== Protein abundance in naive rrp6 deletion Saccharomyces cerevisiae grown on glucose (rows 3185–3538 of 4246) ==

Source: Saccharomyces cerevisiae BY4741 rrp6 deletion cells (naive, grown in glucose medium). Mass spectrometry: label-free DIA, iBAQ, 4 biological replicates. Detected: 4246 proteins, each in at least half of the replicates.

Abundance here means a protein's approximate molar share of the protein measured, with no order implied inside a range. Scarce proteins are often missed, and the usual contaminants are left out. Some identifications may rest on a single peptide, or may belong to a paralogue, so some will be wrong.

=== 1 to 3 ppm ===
A1 cistron-splicing factor AAR2 (AAR2); Iron-regulated transcriptional activator AFT1 (AFT1); Altered inheritance rate of mitochondria protein 25 (AIM25); UDP-N-acetylglucosamine transferase subunit ALG14 (ALG14); Inner kinetochore subunit AME1 (AME1); Alpha-mannosidase (AMS1); Anaphase-promoting complex subunit 5 (APC5); Actin-like protein ARP6 (ARP6); Arrestin-related trafficking adapter 5 (ART5); ASTRA-associated protein 1 (ASA1); ERAD-associated E3 ubiquitin-protein ligase ASI1 (ASI1); Serine/threonine-protein kinase ATG1 (ATG1); Autophagy-related protein 11 (ATG11); Putative lipase ATG15 (ATG15).
Autophagy-related protein 2 (ATG2); Mitochondrial inner membrane protease ATP23 (ATP23); Vacuolar amino acid transporter 7 (AVT7); Axial budding pattern protein 2 (AXL2); Myb-like DNA-binding protein BAS1 (BAS1); Mitochondrial chaperone BCS1 (BCS1); GTPase-GDP dissociation stimulator BEM4 (BEM4); Protein BIG1 (BIG1); Biogenesis of lysosome-related organelles complex 1 subunit BLI1 (BLI1); Nucleus export protein BRL1 (BRL1); Geranylgeranyl pyrophosphate synthase BTS1 (BTS1); Inhibitory regulator protein BUD2/CLA2 (BUD2); Bud site selection protein 4 (BUD4); Bud site selection protein 7 (BUD7).
Bax inhibitor 1 (BXI1); AP-1-like transcription factor YAP2 (CAD1); Arginine permease CAN1 (CAN1); Regulatory protein CAT8 (CAT8); Pre-mRNA-processing factor 17 (CDC40); Chitin synthase 2 (CHS2); Chitin synthase 3 (CHS3); Tubulin-specific chaperone C (CIN2); Cytochrome oxidase assembly factor 4 (COA4); Conserved oligomeric Golgi complex subunit 2 (COG2); Conserved oligomeric Golgi complex subunit 5 (COG5); Peptidyl-prolyl cis-trans isomerase CYP8 (CPR8); Mannosyl phosphorylinositol ceramide synthase regulatory protein CSG2 (CSG2); Chromosome segregation in meiosis protein 3 (CSM3).
Chromosome stability protein 9 (CST9); Histone deacetylase complex subunit CTI6 (CTI6); Sporulation-specific chitinase 2 (CTS2); Endonuclease CUE2 (CUE2); Cold sensitive U2 snRNA suppressor 2 (CUS2); Pre-mRNA-splicing factor CWC21 (CWC21); Peptidyl-prolyl isomerase CWC27 (CWC27); Holocytochrome-c1 synthase (CYT2); Allantoinase (DAL1); Lariat debranching enzyme (DBR1); Polyprenal reductase (DFG10); Protein DFG16 (DFG16); Putative DUP240 protein DFP1 (DFP1); Damage-regulated import facilitator 1 (DIF1).
DSC E3 ubiquitin ligase complex subunit 2 (DSC2); DSC E3 ubiquitin ligase complex subunit 3 (DSC3); Glucan endo-1,3-beta-D-glucosidase 1 (DSE4); Dynein heavy chain, cytoplasmic (DYN1); Chromatin modification-related protein EAF5 (EAF5); Nonsense-mediated mRNA decay factor EBS1 (EBS1); Pre-mRNA-splicing factor SLT11 (ECM2); Protein-lysine N-methyltransferase EFM3 (EFM3); Ethanolamine kinase (EKI1); Elongin-C (ELC1); Late endosome and vacuole interface protein 11 (ENV11); ER lumen protein-retaining receptor (ERD2); Ergosterol biosynthetic protein 28 (ERG28); Histone acetyltransferase ESA1 (ESA1).
Transcription factor-like protein EUC1 (EUC1); Low-affinity Fe(2+) transport protein (FET4); Pre-rRNA-processing protein FHL1 (FHL1); Fork head protein homolog 2 (FKH2); Uncharacterized mitochondrial membrane protein FMP10 (FMP10); Protein FMP25, mitochondrial (FMP25); Peroxisomal hydratase-dehydrogenase-epimerase (FOX2); Flippase kinase 1 (FPK1); Uridine permease (FUI1); Bifunctional protein GAL10 (GAL10); Galactose transporter (GAL2); Protein GAL3 (GAL3); Protein GDS1 (GDS1); ARF guanine-nucleotide exchange factor 1 (GEA1).
GTPase-interacting component 2 (GIC2); GID complex subunit 7 (GID7); GID complex subunit 8 (GID8); GLC7-interacting protein 4 (GIP4); Golgi/endosome-localized DSC protein 1 (GLD1); mRNA export factor GLE1 (GLE1); Glycogenin-2 (GLG2); Guanine nucleotide-binding protein subunit beta 1 (GPB1); GPI ethanolamine phosphate transferase 3 (GPI13); GPI-anchor transamidase (GPI8); GTPase-activating protein GYP1 (GYP1); GTPase-activating protein GYP7 (GYP7); Protein GZF3 (GZF3); Transcriptional activator HAP3 (HAP3).
Protein HBT1 (HBT1); Heme-binding protein HMX1 (HMX1); Probable histone deacetylase HOS2 (HOS2); Protein HOS4 (HOS4); High-osmolarity-induced transcription protein 1 (HOT1); Histone promoter control protein 2 (HPC2); ATP-dependent helicase HRQ1 (HRQ1); Homocysteine/cysteine synthase (HSU1); Protein HUA2 (HUA2); Protein HYM1 (HYM1); Protein IBD2 (IBD2); Ino eighty subunit 1 (IES1); Protein ILM1 (ILM1); Probable alcohol acetyltransferase (IMO32).
Inositol monophosphatase 2 (INM2); Ingression protein 1 (INN1); Inheritance of peroxisomes protein 1 (INP1); Phosphatidylinositol 4,5-bisphosphate 5-phosphatase INP51 (INP51); Polyphosphatidylinositol phosphatase INP52 (INP52); Inositolphosphotransferase 1 (IPT1); Increased recombination centers protein 6 (IRC6); Cohesin subunit SCC3 (IRR1); Iron-sulfur assembly protein 2 (ISA2); Pre-mRNA-splicing factor ISY1 (ISY1); Nuclear migration protein JNM1 (JNM1); Probable serine/threonine-protein kinase KCC4 (KCC4); Kexin (KEX2); Serine/threonine-protein kinase KIC1 (KIC1).
Serine/threonine protein kinase KIN1 (KIN1); Serine/threonine-protein kinase KIN3 (KIN3); Serine/threonine-protein kinase KIN4 (KIN4); Kinesin-like protein KIP3 (KIP3); Mitogen-activated protein kinase KSS1 (KSS1); Protein-toxin resistance protein KTD1 (KTD1); Cullin-associated NEDD8-dissociated protein 1 homolog (LAG2); Sphingoid long chain base kinase 5 (LCB5); Lipid droplet organization protein LDO16 (LDO16); Regulatory protein LEU3 (LEU3); Transcriptional regulatory protein LGE1 (LGE1); Protein LOT5 (LOT5); Monopolin complex subunit LRS4 (LRS4); E3 ubiquitin-protein ligase MAG2 (MAG2).
Transcription factor MBP1 (MBP1); Inner kinetochore subunit MCM16 (MCM16); ATP-dependent permease MDL1, mitochondrial (MDL1); Mitochondrial distribution and morphology protein 36 (MDM36); Phosphoadenosine phosphosulfate reductase (MET16); DNA repair/transcription protein MET18/MMS19 (MET18); Protein MGA2 (MGA2); MAP kinase kinase MKK1/SSP32 (MKK1); Maintenance of mitochondrial morphology protein 1 (MMM1); S-methylmethionine permease 1 (MMP1); Mitochondrial MYO2 receptor-related protein 1 (MMR1); E3 SUMO-protein ligase MMS21 (MMS21); Mitochondrial metal transporter 1 (MMT1); Mitochondrial metal transporter 2 (MMT2).
Manganese resistance protein MNR2 (MNR2); Alpha-1,3-mannosyltransferase MNT2 (MNT2); Mediator of replication checkpoint protein 1 (MRC1); Double-strand break repair protein MRE11 (MRE11); ATP-dependent RNA helicase MRH4, mitochondrial (MRH4); Mannose 6-phosphate receptor-like protein 1 (MRL1); Small ribosomal subunit protein uS14m (MRP2); Large ribosomal subunit protein mL60 (MRPL31); Morphogenesis-related protein MSB1 (MSB1); GTPase-activating protein GYP3 (MSB3); Probable zinc transporter MSC2 (MSC2); Aspartate--tRNA ligase, mitochondrial (MSD1); Arginine--tRNA ligase, mitochondrial (MSR1); Phosphatidylinositol 4-phosphate 5-kinase MSS4 (MSS4).
Small ribosomal subunit protein uS4m (NAM9); Nuclear control of ATPase protein 2 (NCA2); NPC intracellular sterol transporter 1-related protein 1 (NCR1); RNA exonuclease NGL1 (NGL1); Protein NIS1 (NIS1); Deaminated glutathione amidase (NIT2); Inner kinetochore subunit NKP1 (NKP1); Stress response protein NST1 (NST1); Nucleoporin NUP42 (NUP42); Nuclear rim protein 1 (NUR1); Tyrosine-protein phosphatase-like protein OCA2 (OCA2); Oxidant-induced cell-cycle arrest protein 5 (OCA5); Mitochondrial 2-oxodicarboxylate carrier 2 (ODC2); N-glycosylase/DNA lyase (OGG1).
Inner kinetochore subunit OKP1 (OKP1); Phosphatidyl-N-methylethanolamine N-methyltransferase (OPI3); Protein OPY2 (OPY2); Origin recognition complex subunit 1 (ORC1); Origin recognition complex subunit 2 (ORC2); Origin recognition complex subunit 5 (ORC5); Origin recognition complex subunit 6 (ORC6); Flavin prenyltransferase PAD1, mitochondrial (PAD1); PHO85 cyclin-6 (PCL6); PHO85 cyclin-7 (PCL7); Peflin (PEF1); Syntaxin PEP12 (PEP12); Pore and endoplasmic reticulum protein of 33 kDa (PER33); Peroxisomal membrane protein PEX13 (PEX13).
Peroxisomal biogenesis factor 3 (PEX3); Peroxisomal membrane protein PEX31 (PEX31); Peroxisomal ATPase PEX6 (PEX6); 6-phosphofructo-2-kinase 1 (PFK26); Polyadenylation factor subunit 2 (PFS2); GPI mannosyltransferase 2 subunit PGA1 (PGA1); Transcriptional regulatory protein PHO23 (PHO23); E3 ubiquitin-protein ligase PIB1 (PIB1); Pre-mRNA leakage protein 39 (PML39); Dolichyl-phosphate-mannose--protein mannosyltransferase 5 (PMT5); DNA polymerase IV (POL4); Pheromone-regulated membrane protein 6 (PRM6); Pre-mRNA-splicing factor ATP-dependent RNA helicase-like protein PRP2 (PRP2); U4/U6 small nuclear ribonucleoprotein PRP3 (PRP3).
Pre-mRNA-processing protein 45 (PRP45); Pre-mRNA-splicing factor PRP9 (PRP9); Protein PRY1 (PRY1); RING finger protein PSH1 (PSH1); Transcription factor IIIA (PZF1); DNA repair protein RAD34 (RAD34); Serine/threonine-protein kinase RAD53 (RAD53); DNA repair protein RAD7 (RAD7); Regulator of V-ATPase in vacuolar membrane protein 1 (RAV1); Rho-type GTPase-activating protein 2 (RGA2); Ribosomal lysine N-methyltransferase 2 (RKM2); Ribosomal lysine N-methyltransferase 5 (RKM5); Sporulation protein RMD1 (RMD1); Sporulation protein RMD8 (RMD8).
Ribonuclease H (RNH1); Ribonucleoside-diphosphate reductase large chain 2 (RNR3); Non-SCF-type F-box protein ROY1 (ROY1); DNA damage-responsive transcriptional repressor RPH1 (RPH1); Serine/threonine-protein phosphatase 2A activator 1 (RRD1); RNA polymerase I-specific transcription initiation factor RRN10 (RRN10); RNA polymerase I-specific transcription initiation factor RRN9 (RRN9); Exosome complex exonuclease RRP6 (RRP6); Regulator of rDNA transcription protein 5 (RRT5); Ribosome assembly 1 protein (RSA1); Zinc finger protein RTS2 (RTS2); SCF-associated factor 1 (SAF1); Protein SCD5 (SCD5); Protein transport protein SEC39 (SEC39).
Exocyst complex component SEC8 (SEC8); Cell wall protein SED1 (SED1); Eisosome protein SEG2 (SEG2); SET domain-containing protein 3 (SET3); SNF1 protein kinase subunit beta-1 (SIP1); Regulatory protein SIR1 (SIR1); Regulatory protein SIR3 (SIR3); Protein SKG3 (SKG3); Beta-glucan synthesis-associated protein SKN1 (SKN1); F-box protein SKP2 (SKP2); Pre-mRNA-splicing factor SLU7 (SLU7); E3 ubiquitin-protein ligase complex SLX5-SLX8 subunit SLX8 (SLX8); Uncharacterized transporter SLY41 (SLY41); Structural maintenance of chromosomes protein 4 (SMC4).
Protein SNA3 (SNA3); Transcription regulatory protein SNF2 (SNF2); Vacuolar-sorting protein SNF8 (SNF8); U1 small nuclear ribonucleoprotein 70 kDa homolog (SNP1); 56 kDa U1 small nuclear ribonucleoprotein component (SNU56); 66 kDa U4/U6.U5 small nuclear ribonucleoprotein component (SNU66); Sorting nexin-41 (SNX41); Protein SOK1 (SOK1); Peroxisomal 2,4-dienoyl-CoA reductase SPS19 [(3E)-enoyl-CoA-producing] (SPS19); Sporulation-specific protein 22 (SPS22); SAGA complex subunit SPT7 (SPT7); Mediator of RNA polymerase II transcription subunit 18 (SRB5); Protein SRL2 (SRL2); Sulfite efflux pump SSU1 (SSU1).
Protein STB1 (STB1); Serine/threonine-protein kinase STE11 (STE11); Dipeptidyl aminopeptidase A (STE13); Alpha-factor-transporting ATPase (STE6); Serine/threonine-protein kinase STE7 (STE7); Transcription factor STP1 (STP1); Zinc finger protein STP3 (STP3); Cystathionine beta-lyase (STR3); SWR1-complex protein 5 (SWC5); COMPASS component SWD3 (SWD3); SWI/SNF global transcription activator complex subunit SWP82 (SWP82); Transcription initiation factor TFIID subunit 2 (TAF2); Transcription initiation factor TFIID subunit 7 (TAF7); Cell morphogenesis protein PAG1 (TAO3).
Transcription factor tau 138 kDa subunit (TFC3); Transcription factor tau 91 kDa subunit (TFC6); Transcription factor tau 60 kDa subunit (TFC8); Triacylglycerol lipase 4 (TGL4); Triacylglycerol lipase 5 (TGL5); Thiamine biosynthetic bifunctional enzyme (THI6); Mitochondrial import inner membrane translocase subunit TIM18 (TIM18); Transmembrane 9 superfamily member 2 (TMN2); Transmembrane 9 superfamily member 3 (TMN3); High-affinity nicotinic acid transporter (TNA1); Topoisomerase 1-associated factor 1 (TOF1); Serine/threonine-protein kinase TOR1 (TOR1); Trafficking protein particle complex II-specific subunit 130 (TRS130); Trafficking protein particle complex III-specific subunit 85 (TRS85).
Ubiquitin carboxyl-terminal hydrolase 8 (UBP8); Mitochondrial fusion and transport protein UGO1 (UGO1); U1 SNP1-associating protein 1 (USA1); Transcription factor VHR1 (VHR1); Transcription factor VHR2 (VHR2); Phosphopantothenoylcysteine decarboxylase subunit VHS3 (VHS3); Vitamin H transporter (VHT1); Vacuolar import and degradation protein 22 (VID22); Low affinity vacuolar monovalent cation/H(+) antiporter (VNX1); Vacuolar protein-sorting-associated protein 36 (VPS36); Vacuolar protein sorting-associated protein 41 (VPS41); Vacuolar protein sorting-associated protein 53 (VPS53); Vacuolar protein sorting-associated protein 54 (VPS54); Vacuolar protein sorting-associated protein 68 (VPS68).
Vacuolar protein sorting-associated protein 71 (VPS71); Vacuolar basic amino acid transporter VSB1 (VSB1); G1-specific transcriptional repressor WHI5 (WHI5); Cell wall integrity and stress response component 2 (WSC2); Xylulose kinase (XKS1); Clathrin coat assembly protein AP180A (YAP1801); Uncharacterized protein YBL086C (YBL086C); YAP1-binding protein 1 (YBP1); Uncharacterized protein YBR071W (YBR071W); Uncharacterized membrane protein YBR220C (YBR220C); Uncharacterized protein YBR225W (YBR225W); RNA-binding protein RMD9-like, mitochondrial (YBR238C); Probable metabolite transport protein YBR241C (YBR241C); UPF0357 protein YCL012C (YCL012C).
Putative uncharacterized protein YCL042W (YCL042W); Uncharacterized protein YCL049C (YCL049C); SVF1-like protein YDR222W (YDR222W); Uncharacterized protein YDR239C (YDR239C); Glutaredoxin-like protein YDR286C (YDR286C); Uncharacterized mitochondrial outer membrane protein YDR381C-A (YDR381C-A); Probable aminopeptidase YDR415C (YDR415C); Putative uncharacterized oxidoreductase YDR541C (YDR541C); Uncharacterized protein YER079W (YER079W); Uncharacterized protein YEL137C (YER137C); U1 small nuclear ribonucleoprotein C (YHC1); UPF0508 protein YJL181W (YJL181W); Uncharacterized membrane protein YJR124C (YJR124C); Uncharacterized protein YKL075C (YKL075C).
Obg-like ATPase homolog (YLF2); KH domain-containing protein YLL032C (YLL032C); Uncharacterized transcriptional regulatory protein YLL054C (YLL054C); FAS1 domain-containing protein YLR001C (YLR001C); BTB/POZ domain-containing protein YLR108C (YLR108C); Putative uncharacterized protein YLR173W (YLR173W); Asparagine synthetase domain-containing protein YML096W (YML096W); Uncharacterized transporter YNL095C (YNL095C); Transmembrane protein 115 homolog (YOL107W); Uncharacterized protein YOR289W (YOR289W); Uncharacterized protein YPL034W (YPL034W); GTP-binding protein YPT11 (YPT11); Protein YRO2 (YRO2); UPF0744 protein YSC83 (YSC83).
Membrane-anchored lipid-binding protein YSP2 (YSP2); Spore-specific protein YSW1 (YSW1); Probable 26S proteasome subunit YTA6 (YTA6); Protein ZDS2 (ZDS2).